**Acetophenone**

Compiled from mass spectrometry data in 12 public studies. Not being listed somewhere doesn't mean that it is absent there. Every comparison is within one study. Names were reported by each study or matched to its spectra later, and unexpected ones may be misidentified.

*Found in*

blood plasma (Homo sapiens); 2 studies
blood serum (Bos indicus); 1 study
whole body (Drosophila melanogaster); 1 study
head (Drosophila melanogaster); 1 study
fruit (Eriobotrya japonica); 1 study
feces (Felis catus); 1 study
cerebrospinal fluid (Homo sapiens); 1 study
urine (Homo sapiens); 1 study
saliva (Homo sapiens); 1 study
whole plant (Oryza sativa); 1 study
feces (microbial community with Canis lupus familiaris); 1 study

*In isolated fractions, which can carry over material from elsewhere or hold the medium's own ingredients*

cultured cells, culture medium (Escherichia coli); 1 study

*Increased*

clindamycin with placebo (end of 21-day treatment) vs baseline, in feces of healthy adult domestic shorthair research cats: 2.4× (n=4)

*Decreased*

PXO99 infection vs mock, in plants with Xa21, in rice Oryza sativa Japonica cultivar Taipei 309 plants carrying the Xa21 transgene: 190× (n=6)
PXO99 lacking raxST infection vs mock, in plants with Xa21, in rice Oryza sativa Japonica cultivar Taipei 309 plants carrying the Xa21 transgene: 410× (n=6)